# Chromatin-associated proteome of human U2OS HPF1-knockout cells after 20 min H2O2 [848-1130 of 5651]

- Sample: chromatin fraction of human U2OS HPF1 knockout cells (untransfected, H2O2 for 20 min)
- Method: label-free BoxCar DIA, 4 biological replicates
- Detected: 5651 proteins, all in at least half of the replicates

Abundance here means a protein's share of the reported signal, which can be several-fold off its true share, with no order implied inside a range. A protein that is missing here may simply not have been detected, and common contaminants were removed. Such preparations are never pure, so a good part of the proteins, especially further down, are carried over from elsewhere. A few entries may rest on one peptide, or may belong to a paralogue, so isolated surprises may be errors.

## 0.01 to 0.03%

| gene | description | annotated in |
| --- | --- | --- |
| ABCF1 | ATP-binding cassette sub-family F member 1 | cytoplasm and nucleus |
| ABHD10 | Palmitoyl-protein thioesterase ABHD10, mitochondrial | mitochondrion |
| ABT1 | Activator of basal transcription 1 | nucleus and nucleolus |
| ACAA2 | 3-ketoacyl-CoA thiolase, mitochondrial | mitochondrion |
| ACOT2 | Acyl-coenzyme A thioesterase 2, mitochondrial |  |
| ACTN4 | Alpha-actinin-4 |  |
| AIFM1 | Apoptosis-inducing factor 1, mitochondrial | mitochondrion and cytoplasm |
| AIMP1 | Aminoacyl tRNA synthase complex-interacting multifunctional protein 1 | nucleus and cytoplasm |
| ALDH6A1 | Methylmalonate-semialdehyde/malonate-semialdehyde dehydrogenase [acylating], mitochondrial | mitochondrion |
| ANXA2 | Annexin A2 | secreted and extracellular space |
| APOBEC3B | DNA dC->dU-editing enzyme APOBEC-3B | nucleus |
| ARID2 | AT-rich interactive domain-containing protein 2 | nucleus |
| ASPH | Aspartyl/asparaginyl beta-hydroxylase | endoplasmic reticulum and sarcoplasmic reticulum membrane |
| ATP1B1 | Sodium/potassium-transporting ATPase subunit beta-1 | cell membrane and apical cell membrane |
| ATP5F1C | ATP synthase F(1) complex subunit gamma, mitochondrial | mitochondrion |
| BACC1 | BPTF-associated chromatin complex component 1 | nucleus |
| BAG2 | BAG family molecular chaperone regulator 2 |  |
| BAIAP2 | BAR/IMD domain-containing adapter protein 2 | cytoplasm and membrane |
| BANP | Protein BANP | nucleus and cytoplasm |
| BAX | Apoptosis regulator BAX | mitochondrion and cytoplasm |
| BCAS2 | Pre-mRNA-splicing factor SPF27 | nucleus and nucleolus |
| BMS1 | Ribosome biogenesis protein BMS1 homolog | nucleus and nucleolus |
| BRD4/BRD2/BRD3 | Bromodomain-containing protein 4 | nucleus and chromosome |
| BUD13 | BUD13 homolog | nucleus |
| C11orf98 | Uncharacterized protein C11orf98 |  |
| C8orf82 | UPF0598 protein C8orf82 |  |
| CAP1 | Adenylyl cyclase-associated protein 1 | cell membrane |
| CBX8 | Chromobox protein homolog 8 | nucleus |
| CD151 | CD151 antigen | cell membrane |
| CD44 | CD44 antigen | cell membrane and cell projection |
| CDK11B/CDK11A | Cyclin-dependent kinase 11B | cytoplasm and nucleus |
| CENPA | Histone H3-like centromeric protein A | nucleus and chromosome |
| CENPC | Centromere protein C | nucleus and chromosome |
| CEPT1 | Choline/ethanolaminephosphotransferase 1 | endoplasmic reticulum and nucleus |
| CHAF1A | Chromatin assembly factor 1 subunit A | nucleus |
| CMAS | N-acylneuraminate cytidylyltransferase | nucleus |
| CMSS1 | Protein CMSS1 |  |
| CMTR1 | Cap-specific mRNA (nucleoside-2'-O-)-methyltransferase 1 | nucleus |
| CNN1 | Calponin-1 |  |
| CPOX | Oxygen-dependent coproporphyrinogen-III oxidase, mitochondrial | mitochondrion |
| CPSF3 | Cleavage and polyadenylation specificity factor subunit 3 | nucleus |
| CPSF4 | Cleavage and polyadenylation specificity factor subunit 4 | nucleus |
| CSNK1A1 | Casein kinase I isoform alpha | cytoplasm and cytoskeleton |
| CSNK2A1 | Casein kinase II subunit alpha | nucleus |
| CSNK2B | Casein kinase II subunit beta | nucleus |
| CTBP2/CTBP1 | C-terminal-binding protein 2 | nucleus and synapse |
| CTNNB1 | Catenin beta-1 | cytoplasm and nucleus |
| CTR9 | RNA polymerase-associated protein CTR9 homolog | nucleus |
| CTSA | Lysosomal protective protein | lysosome |
| CTSD | Cathepsin D | lysosome and melanosome |
| CUL4A/CUL4B | Cullin-4A |  |
| CYFIP1 | Cytoplasmic FMR1-interacting protein 1 | cytoplasm and perinuclear region |
| DDX10 | Probable ATP-dependent RNA helicase DDX10 | cytoplasm and nucleus |
| DDX52 | Probable ATP-dependent RNA helicase DDX52 | nucleus and nucleolus |
| DIMT1 | Dimethyladenosine transferase | nucleus and nucleoplasm |
| DMAP1 | DNA methyltransferase 1-associated protein 1 | nucleus and cytoplasm |
| DNAJA2 | DnaJ homolog subfamily A member 2 | membrane |
| DNAJC9 | DnaJ homolog subfamily C member 9 | nucleus and cytoplasm |
| DNMT3A | DNA (cytosine-5)-methyltransferase 3A | nucleus and chromosome |
| DUSP15 | Dual specificity protein phosphatase 15 | cytoplasm and cell membrane |
| ECI1 | Enoyl-CoA delta isomerase 1, mitochondrial | mitochondrion |
| EED | Polycomb protein EED | nucleus and chromosome |
| EHMT2 | Histone-lysine N-methyltransferase EHMT2 | nucleus and chromosome |
| EIF2S3 | Eukaryotic translation initiation factor 2 subunit 3 | cytoplasm and cytosol |
| EIF3C | Eukaryotic translation initiation factor 3 subunit C | cytoplasm |
| EIF4H | Eukaryotic translation initiation factor 4H | cytoplasm and perinuclear region |
| ENAH | Protein enabled homolog | cytoplasm and cytoskeleton |
| ERO1A | ERO1-like protein alpha | endoplasmic reticulum and Golgi |
| ESF1 | ESF1 homolog | nucleus and nucleolus |
| EXOSC10 | Exosome complex component 10 | cytoplasm and nucleus |
| EXOSC3 | Exosome complex component RRP40 | cytoplasm and nucleus |
| EXOSC7 | Exosome complex component RRP42 | nucleus and nucleolus |
| EZHIP | EZH inhibitory protein | nucleus and cytoplasm |
| FAM98B | Protein FAM98B | nucleus and cytoplasm |
| FBXO22 | F-box only protein 22 | cytoplasm and nucleus |
| FH | Fumarate hydratase, mitochondrial | mitochondrion and cytoplasm |
| FHL2 | Four and a half LIM domains protein 2 | cytoplasm and nucleus |
| FKBP3 | Peptidyl-prolyl cis-trans isomerase FKBP3 | nucleus |
| FSTL1 | Follistatin-related protein 1 | secreted |
| FXR1/FXR2/FMR1 | RNA-binding protein FXR1 | cytoplasm and cytoplasmic ribonucleoprotein granule |
| FYTTD1 | UAP56-interacting factor | nucleus and nucleoplasm |
| GATAD2A | Transcriptional repressor p66-alpha | nucleus and chromosome |
| GNAI3 | Guanine nucleotide-binding protein G(i) subunit alpha-3 | cytoplasm and cell membrane |
| GNAS | Guanine nucleotide-binding protein G(s) subunit alpha isoforms short | cell membrane |
| GNB2/GNB4 | Guanine nucleotide-binding protein G(I)/G(S)/G(T) subunit beta-2 | cytoplasm and perinuclear region |
| GRPEL1 | GrpE protein homolog 1, mitochondrial | mitochondrion |
| GSTP1 | Glutathione S-transferase P | cytoplasm and mitochondrion |
| GTF3C2 | General transcription factor 3C polypeptide 2 | nucleus |
| GTF3C4 | General transcription factor 3C polypeptide 4 | nucleus |
| H2BC5/H2BC14 | Histone H2B type 1-D | nucleus and chromosome |
| HDAC2 | Histone deacetylase 2 | nucleus and cytoplasm |
| HMG20A | High mobility group protein 20A | nucleus |
| HMGB3 | High mobility group protein B3 | nucleus and chromosome |
| HMGN4 | High mobility group nucleosome-binding domain-containing protein 4 | nucleus |
| HSPA4 | Heat shock 70 kDa protein 4 | cytoplasm |
| IGF2BP2 | Insulin-like growth factor 2 mRNA-binding protein 2 | nucleus and cytoplasm |
| IGF2BP3/IGF2BP2 | Insulin-like growth factor 2 mRNA-binding protein 3 | nucleus and cytoplasm |
| INTS11 | Integrator complex subunit 11 | nucleus and cytoplasm |
| INTS5 | Integrator complex subunit 5 | nucleus and cytoplasm |
| INTS6L/INTS6 | Integrator complex subunit 6-like |  |
| INTS9 | Integrator complex subunit 9 | nucleus and cytoplasm |
| IQGAP1 | Ras GTPase-activating-like protein IQGAP1 | cell membrane and nucleus |
| ISY1 | Pre-mRNA-splicing factor ISY1 homolog | nucleus |
| ITGA5 | Integrin alpha-5 | cell membrane and cell junction |
| JUND | Transcription factor JunD | nucleus |
| KAT7 | Histone acetyltransferase KAT7 | nucleus and chromosome |
| KIF20A | Kinesin-like protein KIF20A | Golgi and cytoplasm |
| KIN | DNA/RNA-binding protein KIN17 | nucleus and cytoplasm |
| KPNA3/KPNA4 | Importin subunit alpha-4 | cytoplasm and nucleus |
| KPNA5/KPNA6/KPNA1 | Importin subunit alpha-6 | cytoplasm |
| KTN1 | Kinectin | endoplasmic reticulum |
| LASP1 | LIM and SH3 domain protein 1 | cytoplasm and cell cortex |
| LIG3 | DNA ligase 3 | mitochondrion and nucleus |
| LLPH | Protein LLP homolog | nucleus and nucleolus |
| LMAN1 | Protein ERGIC-53 | endoplasmic reticulum and Golgi |
| LSG1 | Large subunit GTPase 1 homolog | cytoplasm and endoplasmic reticulum |
| LSM6 | U6 snRNA-associated Sm-like protein LSm6 | cytoplasm and nucleus |
| LUC7L2 | Putative RNA-binding protein Luc7-like 2 | nucleus and nucleoplasm |
| MARCKSL1 | MARCKS-related protein | cytoplasm and cytoskeleton |
| MBD2 | Methyl-CpG-binding domain protein 2 | nucleus and chromosome |
| MCM2 | DNA replication licensing factor MCM2 | nucleus and chromosome |
| MCM3 | DNA replication licensing factor MCM3 | nucleus and chromosome |
| MCM7 | DNA replication licensing factor MCM7 | nucleus and chromosome |
| ME2 | NAD-dependent malic enzyme, mitochondrial | mitochondrion |
| MGME1 | Mitochondrial genome maintenance exonuclease 1 | mitochondrion |
| MOV10 | Helicase MOV-10 | cytoplasm and p-body |
| MPHOSPH8 | M-phase phosphoprotein 8 | nucleus and chromosome |
| MRPL1 | Large ribosomal subunit protein uL1m | mitochondrion |
| MRPL45 | Large ribosomal subunit protein mL45 | mitochondrion |
| MRPS16 | Small ribosomal subunit protein bS16m | mitochondrion |
| MRPS2 | Small ribosomal subunit protein uS2m | mitochondrion |
| MRRF | Ribosome-recycling factor, mitochondrial | mitochondrion |
| MTMR11 | Myotubularin-related protein 11 |  |
| MYDGF | Myeloid-derived growth factor | secreted and endoplasmic reticulum |
| MYH10/MYH11 | Myosin-10 | cell projection and lamellipodium |
| MYO18A | Unconventional myosin-XVIIIa | Golgi and cytoplasm |
| MYO1B | Unconventional myosin-Ib |  |
| NABP1/NABP2 | SOSS complex subunit B2 | nucleus |
| NCBP3 | Nuclear cap-binding protein subunit 3 | nucleus and cytoplasm |
| NCLN | BOS complex subunit NCLN | endoplasmic reticulum |
| NDUFA10 | NADH dehydrogenase [ubiquinone] 1 alpha subcomplex subunit 10, mitochondrial | mitochondrion |
| NDUFA8 | NADH dehydrogenase [ubiquinone] 1 alpha subcomplex subunit 8 | mitochondrion |
| NDUFS2 | NADH dehydrogenase [ubiquinone] iron-sulfur protein 2, mitochondrial | mitochondrion |
| NDUFS3 | NADH dehydrogenase [ubiquinone] iron-sulfur protein 3, mitochondrial | mitochondrion |
| NDUFV2 | NADH dehydrogenase [ubiquinone] flavoprotein 2, mitochondrial | mitochondrion |
| NF2 | Merlin | cell projection and filopodium membrane |
| NFIC | Nuclear factor 1 C-type | nucleus |
| NFYB | Nuclear transcription factor Y subunit beta | nucleus |
| NIPSNAP1 | Protein NipSnap homolog 1 | mitochondrion |
| NIPSNAP2 | Protein NipSnap homolog 2 | mitochondrion |
| NKRF | NF-kappa-B-repressing factor | nucleus and nucleolus |
| NOL10 | Nucleolar protein 10 | nucleus and nucleolus |
| NOL7 | U3 small nucleolar RNA-associated protein NOL7 | nucleus and nucleolus |
| NOL8 | Nucleolar protein 8 | nucleus and nucleolus |
| NOVA2 | RNA-binding protein Nova-2 | nucleus |
| NUP107 | Nuclear pore complex protein Nup107 | nucleus and nuclear pore complex |
| NUP155 | Nuclear pore complex protein Nup155 | nucleus and nuclear pore complex |
| NUP188 | Nucleoporin NUP188 | nucleus and nuclear pore complex |
| NUP214 | Nuclear pore complex protein Nup214 | nucleus and nuclear pore complex |
| NUP42 | Nucleoporin NUP42 | nucleus and nuclear pore complex |
| NUP43 | Nucleoporin Nup43 | chromosome and centromere |
| NUP58 | Nucleoporin p58/p45 | nucleus and nuclear pore complex |
| OSBPL3 | Oxysterol-binding protein-related protein 3 | endoplasmic reticulum and cytoplasm |
| P4HA1 | Prolyl 4-hydroxylase subunit alpha-1 | endoplasmic reticulum |
| PAICS | Bifunctional phosphoribosylaminoimidazole carboxylase/phosphoribosylaminoimidazole succinocarboxamide synthetase |  |
| PALM2AKAP2 | PALM2-AKAP2 fusion protein | apical cell membrane |
| PARD3 | Partitioning defective 3 homolog | cytoplasm and endomembrane system |
| PARN | Poly(A)-specific ribonuclease PARN | nucleus and cytoplasm |
| PDIA5 | Protein disulfide-isomerase A5 | endoplasmic reticulum |
| PEX14 | Peroxisomal membrane protein PEX14 | peroxisome |
| PFN1 | Profilin-1 | cytoplasm and cytoskeleton |
| PGK1 | Phosphoglycerate kinase 1 | cytoplasm and cytosol |
| PGRMC2 | Membrane-associated progesterone receptor component 2 | membrane and nucleus |
| PHF8/KDM2A | Histone lysine demethylase PHF8 | nucleus and nucleolus |
| PLEC | Plectin | cytoplasm and cytoskeleton |
| PLRG1 | Pleiotropic regulator 1 | nucleus |
| PMPCA | Mitochondrial-processing peptidase subunit alpha | mitochondrion |
| PMPCB/UQCRC1 | Mitochondrial-processing peptidase subunit beta | mitochondrion |
| PODXL | Podocalyxin | apical cell membrane and cell projection |
| POLDIP3 | Polymerase delta-interacting protein 3 | nucleus and cytoplasm |
| POLR1E | DNA-directed RNA polymerase I subunit RPA49 | nucleus and nucleolus |
| POLR2F | DNA-directed RNA polymerases I, II, and III subunit RPABC2 | nucleus and nucleolus |
| POLR2I | DNA-directed RNA polymerase II subunit RPB9 | nucleus and nucleolus |
| POTEI/POTEJ/POTEKP | POTE ankyrin domain family member I |  |
| PPME1 | Protein phosphatase methylesterase 1 |  |
| PPP1R10 | Serine/threonine-protein phosphatase 1 regulatory subunit 10 | nucleus and chromosome |
| PPP1R8 | Nuclear inhibitor of protein phosphatase 1 | nucleus and cytoplasm |
| PPP1R9B | Neurabin-2 | cytoplasm and cytoskeleton |
| PPWD1 | Peptidylprolyl isomerase domain and WD repeat-containing protein 1 | nucleus |
| PREB | Guanine nucleotide-exchange factor SEC12 | endoplasmic reticulum and nucleus |
| PRPF31 | U4/U6 small nuclear ribonucleoprotein Prp31 | nucleus and cajal body |
| PWP1 | Periodic tryptophan protein 1 homolog | nucleus and nucleolus |
| RAB1A/RAB1B | Ras-related protein Rab-1A | Golgi and endoplasmic reticulum |
| RAB1B | Ras-related protein Rab-1B | cytoplasm and membrane |
| RAB35 | Ras-related protein Rab-35 | cell membrane and membrane |
| RAB3B/RAB13/RAB8A/… | Ras-related protein Rab-3B | cell membrane and Golgi |
| RAB5A/RAB5C/RAB5B | Ras-related protein Rab-5A | cell membrane and early endosome membrane |
| RAMAC | RNA guanine-N7 methyltransferase activating subunit | nucleus |
| RANBP1 | Ran-specific GTPase-activating protein |  |
| RANBP2/RGPD5 | E3 SUMO-protein ligase RanBP2 | nucleus and nuclear pore complex |
| RBM34 | RNA-binding protein 34 | nucleus and nucleolus |
| RBM4 | RNA-binding protein 4 | nucleus and nucleolus |
| RBM42 | RNA-binding protein 42 | nucleus and cytoplasm |
| RBM7 | RNA-binding protein 7 | nucleus and nucleoplasm |
| RBMS1/RBMS3 | RNA-binding motif, single-stranded-interacting protein 1 | nucleus |
| RBPJ | Recombining binding protein suppressor of hairless | nucleus and cytoplasm |
| REXO4 | RNA exonuclease 4 | nucleus and nucleolus |
| RFC1 | Replication factor C subunit 1 | nucleus |
| RFC2 | Replication factor C subunit 2 | nucleus |
| RGPD3/RGPD4 | RanBP2-like and GRIP domain-containing protein 3 |  |
| RMDN1 | Regulator of microtubule dynamics protein 1 | cytoplasm and cytoskeleton |
| RPL13 | Large ribosomal subunit protein eL13 | cytoplasm |
| RPL32 | Large ribosomal subunit protein eL32 | cytoplasm |
| RPL7 | Large ribosomal subunit protein uL30 | cytoplasm |
| RPL7A | Large ribosomal subunit protein eL8 | cytoplasm |
| RPN2 | Dolichyl-diphosphooligosaccharide--protein glycosyltransferase subunit 2 | endoplasmic reticulum |
| RPRD1B | Regulation of nuclear pre-mRNA domain-containing protein 1B | nucleus |
| RPS16 | Small ribosomal subunit protein uS9 | cytoplasm and nucleus |
| RPS17 | Small ribosomal subunit protein eS17 | cytoplasm and nucleus |
| RPS19BP1 | Active regulator of SIRT1 | nucleus and nucleolus |
| RPS29 | Small ribosomal subunit protein uS14 | cytoplasm and cytosol |
| RRP1 | Ribosomal RNA processing protein 1 homolog A | nucleus and nucleolus |
| RRP36 | Ribosomal RNA processing protein 36 homolog | nucleus and nucleolus |
| RRP8 | Ribosomal RNA-processing protein 8 | nucleus and nucleolus |
| SCAF1 | Splicing factor, arginine/serine-rich 19 | nucleus |
| SCG3 | Secretogranin-3 | cytoplasmic vesicle and secretory vesicle |
| SCRIB | Protein scribble homolog | cell membrane and cell junction |
| SDF2L1 | Stromal cell-derived factor 2-like protein 1 | endoplasmic reticulum |
| SEC22B | Vesicle-trafficking protein SEC22b | endoplasmic reticulum and Golgi |
| SEH1L | Nucleoporin SEH1 | chromosome and centromere |
| SEPTIN2 | Septin-2 | cytoplasm and cytoskeleton |
| SF3B5 | Splicing factor 3B subunit 5 | nucleus |
| SIPA1 | Signal-induced proliferation-associated protein 1 | nucleus and cytoplasm |
| SLX9 | Ribosome biogenesis protein SLX9 homolog | nucleus and nucleolus |
| SMARCD2 | SWI/SNF-related matrix-associated actin-dependent regulator of chromatin subfamily D member 2 | nucleus |
| SMC6 | Structural maintenance of chromosomes protein 6 | nucleus and chromosome |
| SNRNP27 | U4/U6.U5 small nuclear ribonucleoprotein 27 kDa protein | nucleus |
| SPCS2 | Signal peptidase complex subunit 2 | endoplasmic reticulum |
| SPIN1 | Spindlin-1 | nucleus and nucleolus |
| SRCAP | Helicase SRCAP | nucleus |
| SRFBP1 | Serum response factor-binding protein 1 | cytoplasm and perinuclear region |
| SRSF5 | Serine/arginine-rich splicing factor 5 | nucleus |
| STAU1 | Double-stranded RNA-binding protein Staufen homolog 1 | cytoplasm and rough endoplasmic reticulum |
| STOML2 | Stomatin-like protein 2, mitochondrial | cell membrane and mitochondrion |
| STRAP | Serine-threonine kinase receptor-associated protein | cytoplasm and nucleus |
| STRBP | Spermatid perinuclear RNA-binding protein | cytoplasm |
| SUGP2 | SURP and G-patch domain-containing protein 2 | nucleus |
| SUV39H1 | Histone-lysine N-methyltransferase SUV39H1 | nucleus and nucleoplasm |
| SUV39H2 | Histone-lysine N-methyltransferase SUV39H2 | nucleus and chromosome |
| SYMPK | Symplekin | cytoplasm and cytoskeleton |
| SYPL1 | Synaptophysin-like protein 1 | cytoplasmic vesicle membrane and melanosome |
| TARS1 | Threonine--tRNA ligase 1, cytoplasmic | cytoplasm |
| TCF20 | Transcription factor 20 | nucleus |
| TEAD1/TEAD3 | Transcriptional enhancer factor TEF-1 | nucleus |
| THOC1 | THO complex subunit 1 | nucleus and nucleoplasm |
| THOC2 | THO complex subunit 2 | nucleus and cytoplasm |
| THOC3 | THO complex subunit 3 | nucleus |
| THOC5 | THO complex subunit 5 | nucleus and cytoplasm |
| THY1 | Thy-1 membrane glycoprotein | cell membrane |
| TIA1 | Cytotoxic granule associated RNA binding protein TIA1 | nucleus and cytoplasm |
| TIMM44 | Mitochondrial import inner membrane translocase subunit TIM44 | mitochondrion |
| TJP2 | Tight junction protein 2 | cell junction and adherens junction |
| TMA7 | Translation machinery-associated protein 7 |  |
| TMED9 | Transmembrane emp24 domain-containing protein 9 | endoplasmic reticulum and Golgi |
| TNKS1BP1 | 182 kDa tankyrase-1-binding protein | nucleus and cytoplasm |
| TOMM70 | Mitochondrial import receptor subunit TOM70 | mitochondrion |
| TRIM28 | Transcription intermediary factor 1-beta | nucleus |
| TUBA1C | Tubulin alpha-1C chain | cytoplasm and cytoskeleton |
| TYK2 | Non-receptor tyrosine-protein kinase TYK2 |  |
| UHRF2/UHRF1 | E3 ubiquitin-protein ligase UHRF2 | nucleus and chromosome |
| UQCRFS1 | Cytochrome b-c1 complex subunit Rieske, mitochondrial | mitochondrion |
| URB1 | Nucleolar pre-ribosomal-associated protein 1 | nucleus and nucleolus |
| USP7 | Ubiquitin carboxyl-terminal hydrolase 7 | nucleus and cytoplasm |
| UTP14A | U3 small nucleolar RNA-associated protein 14 homolog A | nucleus and nucleolus |
| VASP | Vasodilator-stimulated phosphoprotein | cytoplasm and cytoskeleton |
| VDAC3 | Non-selective voltage-gated ion channel VDAC3 | mitochondrion and membrane |
| VPS35 | Vacuolar protein sorting-associated protein 35 | cytoplasm and membrane |
| XPC | DNA repair protein complementing XP-C cells | nucleus and chromosome |
| YBX3/YBX1 | Y-box-binding protein 3 | cytoplasm and nucleus |
| YWHAB | 14-3-3 protein beta/alpha | cytoplasm and melanosome |
| ZMAT2 | Zinc finger matrin-type protein 2 | nucleus |
| ZMYND8 | MYND-type zinc finger-containing chromatin reader ZMYND8 | nucleus and chromosome |
| ZNF148 | Zinc finger protein 148 | nucleus |